Title: Serine hydroxymethyltransferase, cytosolic (SHMT1) in Bos taurus [Q5E9P9]

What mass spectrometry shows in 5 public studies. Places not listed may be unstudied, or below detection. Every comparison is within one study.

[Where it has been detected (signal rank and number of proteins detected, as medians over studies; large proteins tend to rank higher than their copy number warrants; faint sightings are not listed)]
* kidney	no. 230 of 5200 (1 study)
* rumen epithelium	no. 390 of 3000 (1 study)
* MDBK cells	no. 1500 of 3100 (1 study)
* MDBK cells (Bos taurus with Caprine alphaherpesvirus 1)	no. 1600 of 3100 (1 study)

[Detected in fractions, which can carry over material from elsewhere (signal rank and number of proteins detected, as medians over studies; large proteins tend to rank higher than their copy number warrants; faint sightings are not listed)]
* liver, membranes	no. 53 of 1000 (1 study)

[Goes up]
* small extracellular vesicles isolated by ultracentrifugation from foetal bovine serum | heat inactivation after EV depletion vs no heat inactivation | 2.3x (n=3)
* small extracellular vesicles isolated by ultracentrifugation from foetal bovine serum | heat inactivation after EV depletion vs heat inactivation before EV depletion | 2.6x (n=3)